LOC109496317, Lipocalin/cytosolic fatty-acid binding domain-containing protein in Felis catus

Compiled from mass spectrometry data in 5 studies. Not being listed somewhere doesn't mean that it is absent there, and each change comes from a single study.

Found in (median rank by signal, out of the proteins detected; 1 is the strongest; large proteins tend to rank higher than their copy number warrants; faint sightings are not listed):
blood serum; no. 51 of 860 (2 studies, 16 to 86)
urine; no. 29 of 200 (1 study)
renal medulla; no. 1100 of 2400 (1 study)
renal cortex; no. 1300 of 2600 (1 study)
oocytes; no. 2100 of 3200 (1 study)